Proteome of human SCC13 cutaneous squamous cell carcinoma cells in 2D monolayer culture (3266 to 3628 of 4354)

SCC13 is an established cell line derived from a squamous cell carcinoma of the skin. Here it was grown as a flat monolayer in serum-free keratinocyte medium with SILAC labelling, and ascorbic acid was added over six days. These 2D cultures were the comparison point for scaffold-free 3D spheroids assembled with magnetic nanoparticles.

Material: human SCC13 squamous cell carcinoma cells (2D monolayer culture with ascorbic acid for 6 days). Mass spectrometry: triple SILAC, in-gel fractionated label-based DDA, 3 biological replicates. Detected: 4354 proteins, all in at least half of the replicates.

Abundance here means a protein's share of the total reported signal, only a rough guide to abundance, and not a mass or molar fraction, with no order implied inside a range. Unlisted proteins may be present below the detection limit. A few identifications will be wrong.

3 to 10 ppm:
AASDHPPT (L-aminoadipate-semialdehyde dehydrogenase-phosphopantetheinyl transferase); ABHD10 (Palmitoyl-protein thioesterase ABHD10, mitochondrial); ACTR5 (Actin-related protein 5); ADGRE5 (Adhesion G protein-coupled receptor E5); AFG2B (ATPase family gene 2 protein homolog B); AHCYL2 (Adenosylhomocysteinase 3); AK1 (Adenylate kinase isoenzyme 1); AK4 (Adenylate kinase 4, mitochondrial); AKT1 (RAC-alpha serine/threonine-protein kinase); ALAD (Delta-aminolevulinic acid dehydratase); ALKBH5 (RNA demethylase ALKBH5); ANK1 (Ankyrin-1); ANO6 (Anoctamin-6); APOOL (MICOS complex subunit MIC27); ARAP3 (Arf-GAP with Rho-GAP domain, ANK repeat and PH domain-containing protein 3); ARHGEF10 (Rho guanine nucleotide exchange factor 10).
ARL6IP1 (ADP-ribosylation factor-like protein 6-interacting protein 1); ARPC3 (Actin-related protein 2/3 complex subunit 3); ASCC1 (Activating signal cointegrator 1 complex subunit 1); ASCC2 (Activating signal cointegrator 1 complex subunit 2); AUP1 (Lipid droplet-regulating VLDL assembly factor AUP1); AURKB (Aurora kinase B); AVEN (Cell death regulator Aven); AVL9 (Late secretory pathway protein AVL9 homolog); BABAM2 (BRISC and BRCA1-A complex member 2); BBX (HMG box transcription factor BBX); BCL9L (B-cell CLL/lymphoma 9-like protein); BDH1 (D-beta-hydroxybutyrate dehydrogenase, mitochondrial); BGN (Biglycan); BLVRB (Flavin reductase (NADPH)); BRD1 (Bromodomain-containing protein 1); BTF3 (Transcription factor BTF3).
C11orf68 (UPF0696 protein C11orf68); C1orf198 (Uncharacterized protein C1orf198); CAAP1 (Caspase activity and apoptosis inhibitor 1); CASKIN2 (Caskin-2); CBLL1 (E3 ubiquitin-protein ligase Hakai); CBX8 (Chromobox protein homolog 8); CCDC134 (Coiled-coil domain-containing protein 134); CCDC137 (Coiled-coil domain-containing protein 137); CCDC80 (Coiled-coil domain-containing protein 80); CCDC9 (Coiled-coil domain-containing protein 9); CCNH (Cyclin-H); CDC42 (Cell division control protein 42 homolog); CDC42EP1 (Cdc42 effector protein 1); CDC42EP3 (Cdc42 effector protein 3); CDC42EP4 (Cdc42 effector protein 4); CDCA8 (Borealin).
CDH11 (Cadherin-11); CDIPT (CDP-diacylglycerol--inositol 3-phosphatidyltransferase); CDS2 (Phosphatidate cytidylyltransferase 2); CEP97 (Centrosomal protein of 97 kDa); CERT1 (Ceramide transfer protein); CFDP1 (Craniofacial development protein 1); CGAS (Cyclic GMP-AMP synthase); CHCHD6 (MICOS complex subunit MIC25); CHD3 (Chromodomain-helicase-DNA-binding protein 3); CLIC6/CLIC5 (Chloride intracellular channel protein 6); CLIP1 (CAP-Gly domain-containing linker protein 1); CLIP2 (CAP-Gly domain-containing linker protein 2); COBL (Protein cordon-bleu); COG5 (Conserved oligomeric Golgi complex subunit 5); COG6 (Conserved oligomeric Golgi complex subunit 6); COL3A1 (Collagen alpha-1(III) chain).
COL4A1/COL4A5 (Collagen alpha-1(IV) chain); CRLF3 (Cytokine receptor-like factor 3); CRTC1 (CREB-regulated transcription coactivator 1); CTH (Cystathionine gamma-lyase); CTSK (Cathepsin K); CUSTOS (Protein CUSTOS); CYBRD1 (Plasma membrane ascorbate-dependent reductase CYBRD1); DCTN6 (Dynactin subunit 6); DDR2 (Discoidin domain-containing receptor 2); DIAPH3 (Protein diaphanous homolog 3); DIS3L (DIS3-like exonuclease 1); DMXL2 (DmX-like protein 2); DNAJA4 (DnaJ homolog subfamily A member 4); DNASE2 (Deoxyribonuclease-2-alpha); DPH5 (Diphthine methyl ester synthase); DPM1 (Dolichol-phosphate mannosyltransferase subunit 1).
EEF2K (Eukaryotic elongation factor 2 kinase); EFNB1 (Ephrin-B1); EHD3 (EH domain-containing protein 3); ELL (RNA polymerase II elongation factor ELL); ELMO3 (Engulfment and cell motility protein 3); EP300 (Histone acetyltransferase p300); EPB41 (Protein 4.1); ERAL1 (GTPase Era, mitochondrial); ERMP1 (Endoplasmic reticulum metallopeptidase 1); ESF1 (ESF1 homolog); EZH2 (Histone-lysine N-methyltransferase EZH2); FAM169A (Soluble lamin-associated protein of 75 kDa); FAM177A1 (Protein FAM177A1); FAM3C (Protein FAM3C); FAM50A (Protein FAM50A); FAM83B (Protein FAM83B).
FAP (Prolyl endopeptidase FAP); FBXO22 (F-box only protein 22); FBXO45 (F-box/SPRY domain-containing protein 1); FOCAD (Focadhesin); GABPA (GA-binding protein alpha chain); GALNT2 (Polypeptide N-acetylgalactosaminyltransferase 2); GALNT6 (Polypeptide N-acetylgalactosaminyltransferase 6); GATD3 (Glutamine amidotransferase-like class 1 domain-containing protein 3, mitochondrial); GCLM (Glutamate--cysteine ligase regulatory subunit); GDF15 (Growth/differentiation factor 15); GGH (Gamma-glutamyl hydrolase); GIT2 (ARF GTPase-activating protein GIT2); GLT8D1 (Glycosyltransferase 8 domain-containing protein 1); GNA13 (Guanine nucleotide-binding protein subunit alpha-13); GNPAT (Dihydroxyacetone phosphate acyltransferase); GNPDA2 (Glucosamine-6-phosphate deaminase 2).
GOLPH3 (Golgi phosphoprotein 3); GPR89B/GPR89A (Golgi pH regulator B); GRK2 (Beta-adrenergic receptor kinase 1); GRN (Progranulin); H6PD (GDH/6PGL endoplasmic bifunctional protein); HCLS1 (Hematopoietic lineage cell-specific protein); HECTD3 (E3 ubiquitin-protein ligase HECTD3); HERC1 (Probable E3 ubiquitin-protein ligase HERC1); HERC5 (E3 ISG15--protein ligase HERC5); HIVEP1 (Zinc finger protein 40); HLA-G (HLA class I histocompatibility antigen, alpha chain G); HMGCL (Hydroxymethylglutaryl-CoA lyase, mitochondrial); HPS3 (BLOC-2 complex member HPS3); HS1BP3 (HCLS1-binding protein 3); IFI44 (Interferon-induced protein 44); IKBKB (Inhibitor of nuclear factor kappa-B kinase subunit beta).
INTS10 (Integrator complex subunit 10); INTS5 (Integrator complex subunit 5); INTS7 (Integrator complex subunit 7); INTS8 (Integrator complex subunit 8); IRAK1 (Interleukin-1 receptor-associated kinase 1); ISOC1 (Isochorismatase domain-containing protein 1); ITPA (Inosine triphosphate pyrophosphatase); JAK1 (Tyrosine-protein kinase JAK1); KAT7 (Histone acetyltransferase KAT7); KATNB1 (Katanin p80 WD40 repeat-containing subunit B1); KCMF1 (E3 ubiquitin-protein ligase KCMF1); KIAA0825 (Uncharacterized protein KIAA0825); KIF15 (Kinesin-like protein KIF15); KIF22 (Kinesin-like protein KIF22); KIF3B (Kinesin-like protein KIF3B); KIF5C (Kinesin heavy chain isoform 5C).
LGMN (Legumain); LMCD1 (LIM and cysteine-rich domains protein 1); LPCAT1 (Lysophosphatidylcholine acyltransferase 1); LPCAT2 (Lysophosphatidylcholine acyltransferase 2); LPIN1 (Phosphatidate phosphatase LPIN1); LRCH3 (DISP complex protein LRCH3); LSM14B (Protein LSM14 homolog B); LUM (Lumican); MAP2K3 (Dual specificity mitogen-activated protein kinase kinase 3); MAP2K4 (Dual specificity mitogen-activated protein kinase kinase 4); MBD3 (Methyl-CpG-binding domain protein 3); MED14 (Mediator of RNA polymerase II transcription subunit 14); MED23 (Mediator of RNA polymerase II transcription subunit 23); MGAT2 (Alpha-1,6-mannosyl-glycoprotein 2-beta-N-acetylglucosaminyltransferase); MGME1 (Mitochondrial genome maintenance exonuclease 1); MIB1 (E3 ubiquitin-protein ligase MIB1).
MICALL2 (MICAL-like protein 2); MIER1 (Mesoderm induction early response protein 1); MINDY3 (Ubiquitin carboxyl-terminal hydrolase MINDY-3); MIOS (GATOR2 complex protein MIOS); MKLN1 (Muskelin); MKRN2 (E3 ubiquitin-protein ligase makorin-2); MLST8 (Target of rapamycin complex subunit LST8); MMP3 (Stromelysin-1); MOCS3 (Adenylyltransferase and sulfurtransferase MOCS3); MORF4L2 (Mortality factor 4-like protein 2); MPDU1 (Mannose-P-dolichol utilization defect 1 protein); MROH1 (Maestro heat-like repeat-containing protein family member 1); MTCH1 (Mitochondrial carrier homolog 1); MYADM (Myeloid-associated differentiation marker); MYO18A (Unconventional myosin-XVIIIa); NADK2 (NAD kinase 2, mitochondrial).
NADSYN1 (Glutamine-dependent NAD(+) synthetase); NARS2 (Asparaginyl-tRNA synthetase); NAV1 (Neuron navigator 1); NAXD (ATP-dependent (S)-NAD(P)H-hydrate dehydratase); NCDN (Neurochondrin); NCOA2 (Nuclear receptor coactivator 2); NCOA4 (Nuclear receptor coactivator 4); NCOA6 (Nuclear receptor coactivator 6); NCOA7 (Nuclear receptor coactivator 7); NDC80 (Kinetochore protein NDC80 homolog); NDUFV2 (NADH dehydrogenase [ubiquinone] flavoprotein 2, mitochondrial); NFYC (Nuclear transcription factor Y subunit gamma); NID1 (Nidogen-1); NOC3L (Nucleolar complex protein 3 homolog); NOC4L (Nucleolar complex protein 4 homolog); NSD1 (Histone-lysine N-methyltransferase, H3 lysine-36 specific).
NSMCE3 (Non-structural maintenance of chromosomes element 3 homolog); ODR4 (Protein odr-4 homolog); OGFOD1 (Prolyl 3-hydroxylase OGFOD1); ORC3 (Origin recognition complex subunit 3); ORC4 (Origin recognition complex subunit 4); OSBPL10 (Oxysterol-binding protein-related protein 10); OVCA2 (Esterase OVCA2); PAK4 (Serine/threonine-protein kinase PAK 4); PAXIP1 (PAX-interacting protein 1); PDXP (Chronophin); PEX11B (Peroxisomal membrane protein 11B); PEX3 (Peroxisomal biogenesis factor 3); PGGT1B (Geranylgeranyl transferase type-1 subunit beta); PHC3 (Polyhomeotic-like protein 3); PHKA1 (Phosphorylase b kinase regulatory subunit alpha, skeletal muscle isoform); PI4KB (Phosphatidylinositol 4-kinase beta).
PIK3CB (Phosphatidylinositol 4,5-bisphosphate 3-kinase catalytic subunit beta isoform); PINX1 (PIN2/TERF1-interacting telomerase inhibitor 1); PIP4K2A (Phosphatidylinositol 5-phosphate 4-kinase type-2 alpha); PIR (Pirin); PKN1 (Serine/threonine-protein kinase N1); PLBD2 (Putative phospholipase B-like 2); PLEKHA7 (Pleckstrin homology domain-containing family A member 7); PMS1 (PMS1 protein homolog 1); POGLUT3 (Protein O-glucosyltransferase 3); POLR1F (DNA-directed RNA polymerase I subunit RPA43); POLR3C (DNA-directed RNA polymerase III subunit RPC3); POLR3F (DNA-directed RNA polymerase III subunit RPC6); PPM1F (Protein phosphatase 1F); PPP1R12C (Protein phosphatase 1 regulatory subunit 12C); PPP1R21 (Protein phosphatase 1 regulatory subunit 21); PPP2R5C (Serine/threonine-protein phosphatase 2A 56 kDa regulatory subunit gamma isoform).
PRAF2 (PRA1 family protein 2); PRAG1 (Inactive tyrosine-protein kinase PRAG1); PRKD1 (Serine/threonine-protein kinase D1); PRNP (Major prion protein); PRORP (Mitochondrial ribonuclease P catalytic subunit); PRRX1 (Paired mesoderm homeobox protein 1); PRSS23 (Serine protease 23); PSAP (Prosaposin); PSTPIP2 (Proline-serine-threonine phosphatase-interacting protein 2); PTDSS2 (Phosphatidylserine synthase 2); PTGES (Prostaglandin E synthase); PTGS1 (Prostaglandin G/H synthase 1); PTMS (Parathymosin); PTPN2 (Tyrosine-protein phosphatase non-receptor type 2); PTPN6 (Tyrosine-protein phosphatase non-receptor type 6); PTTG1IP (Pituitary tumor-transforming gene 1 protein-interacting protein).
QPCTL (Glutaminyl-peptide cyclotransferase-like protein); RAB14 (Ras-related protein Rab-14); RAB23 (Ras-related protein Rab-23); RAB25 (Ras-related protein Rab-25); RAB2A (Ras-related protein Rab-2A); RAP1B/RAP1BL (Ras-related protein Rap-1b); RAPGEF6 (Rap guanine nucleotide exchange factor 6); RBM15B (Putative RNA-binding protein 15B); RBM8A (RNA-binding protein 8A); RBSN (Rabenosyn-5); RCN2 (Reticulocalbin-2); RECK (Reversion-inducing cysteine-rich protein with Kazal motifs); RECQL5 (ATP-dependent DNA helicase Q5); REXO2 (Oligoribonuclease, mitochondrial); RFTN1 (Raftlin); RHOT1 (Mitochondrial Rho GTPase 1).
RILPL1 (RILP-like protein 1); RIN1 (Ras and Rab interactor 1); RMDN3 (Regulator of microtubule dynamics protein 3); RNASEH2B (Ribonuclease H2 subunit B); RNF20 (E3 ubiquitin-protein ligase BRE1A); RNF25 (E3 ubiquitin-protein ligase RNF25); RPL21 (Large ribosomal subunit protein eL21); RPLP2 (Large ribosomal subunit protein P2); RPP30 (Ribonuclease P protein subunit p30); RPP40 (Ribonuclease P protein subunit p40); RPRD1A (Regulation of nuclear pre-mRNA domain-containing protein 1A); RPS16 (Small ribosomal subunit protein uS9); RRP36 (Ribosomal RNA processing protein 36 homolog); RUNX1 (Runt-related transcription factor 1); SAP30BP (SAP30-binding protein); SCAMP2 (Secretory carrier-associated membrane protein 2).
SCCPDH (Saccharopine dehydrogenase-like oxidoreductase); SCO2 (Protein SCO2 homolog, mitochondrial); SCRN2 (Secernin-2); SDAD1 (Protein SDA1 homolog); SEC62 (Translocation protein SEC62); SERINC1 (Serine incorporator 1); SETD7 (Histone-lysine N-methyltransferase SETD7); SFRP1 (Secreted frizzled-related protein 1); SGPL1 (Sphingosine-1-phosphate lyase 1); SGPP1 (Sphingosine-1-phosphate phosphatase 1); SLC12A4 (Solute carrier family 12 member 4); SLC20A2 (Sodium-dependent phosphate transporter 2); SLC25A20 (Mitochondrial carnitine/acylcarnitine carrier protein); SLC29A1 (Equilibrative nucleoside transporter 1); SLC30A7 (Zinc transporter 7); SLC35F6 (Solute carrier family 35 member F6).
SLC4A2 (Anion exchange protein 2); SMAD4 (Mothers against decapentaplegic homolog 4); SMAP1 (Stromal membrane-associated protein 1); SMARCA1 (SWI/SNF-related matrix-associated actin-dependent regulator of chromatin subfamily A member 1); SMARCD1 (SWI/SNF-related matrix-associated actin-dependent regulator of chromatin subfamily D member 1); SMPD4 (Sphingomyelin phosphodiesterase 4); SMURF2 (E3 ubiquitin-protein ligase SMURF2); SOD1 (Superoxide dismutase [Cu-Zn]); SPG21 (Maspardin); SPG7 (Mitochondrial inner membrane m-AAA protease component paraplegin); SPINT2 (Kunitz-type protease inhibitor 2); SPTLC2 (Serine palmitoyltransferase 2); SQLE (Squalene monooxygenase); SRGAP1 (SLIT-ROBO Rho GTPase-activating protein 1); STAM2 (Signal transducing adapter molecule 2); STARD10 (START domain-containing protein 10).
STARD7 (StAR-related lipid transfer protein 7, mitochondrial); STX4 (Syntaxin-4); STX6 (Syntaxin-6); SUGP1 (SURP and G-patch domain-containing protein 1); SULF1 (Extracellular sulfatase Sulf-1); SURF1 (Surfeit locus protein 1); SUZ12 (Polycomb protein SUZ12); SVEP1 (Sushi, von Willebrand factor type A, EGF and pentraxin domain-containing protein 1); SYNPO2 (Synaptopodin-2); TAF8 (Transcription initiation factor TFIID subunit 8); TAMM41 (Phosphatidate cytidylyltransferase, mitochondrial); TARS2 (Threonine--tRNA ligase, mitochondrial); TCOF1 (Treacle protein); TDP2 (Tyrosyl-DNA phosphodiesterase 2); TFCP2 (Alpha-globin transcription factor CP2); THADA (tRNA (32-2'-O)-methyltransferase regulator THADA).
TIA1 (Cytotoxic granule associated RNA binding protein TIA1); TIMMDC1 (Complex I assembly factor TIMMDC1, mitochondrial); TMED8 (Protein TMED8); TMF1 (TATA element modulatory factor); TMTC3 (Protein O-mannosyl-transferase TMTC3); TMUB1 (Transmembrane and ubiquitin-like domain-containing protein 1); TMX3 (Protein disulfide-isomerase TMX3); TOE1 (Target of EGR1 protein 1); TOLLIP (Toll-interacting protein); TONSL (Tonsoku-like protein); TP53BP2 (Apoptosis-stimulating of p53 protein 2); TPD52L1 (Tumor protein D53); TRAF6 (TNF receptor-associated factor 6); TRAPPC12 (Trafficking protein particle complex subunit 12); TRIM21 (E3 ubiquitin-protein ligase TRIM21); TRMT2A (tRNA (uracil-5-)-methyltransferase homolog A).
TSC2 (Tuberin); TSN (Translin); TTC4 (Tetratricopeptide repeat protein 4); TTI1 (TELO2-interacting protein 1 homolog); TXN (Thioredoxin); UBE2E3/UBE2E2 (Ubiquitin-conjugating enzyme E2 E3); UHRF2 (E3 ubiquitin-protein ligase UHRF2); UIMC1 (BRCA1-A complex subunit RAP80); UTP3 (Something about silencing protein 10); VAC14 (Protein VAC14 homolog); VBP1 (Prefoldin subunit 3); VCAN (Versican core protein); VPS13A (Intermembrane lipid transfer protein VPS13A); VPS37B (Vacuolar protein sorting-associated protein 37B); VPS39 (Vam6/Vps39-like protein); WDR45 (WD repeat domain phosphoinositide-interacting protein 4).
WDR81 (WD repeat-containing protein 81); WDR89 (WD repeat-containing protein 89); WDR91 (WD repeat-containing protein 91); XPC (DNA repair protein complementing XP-C cells); XPO4 (Exportin-4); XRCC1 (DNA repair protein XRCC1); ZFHX4 (Zinc finger homeobox protein 4); ZMIZ2 (Zinc finger MIZ domain-containing protein 2); ZMYM3 (Zinc finger MYM-type protein 3); ZNF217 (Zinc finger protein 217); ZNF512 (Zinc finger protein 512).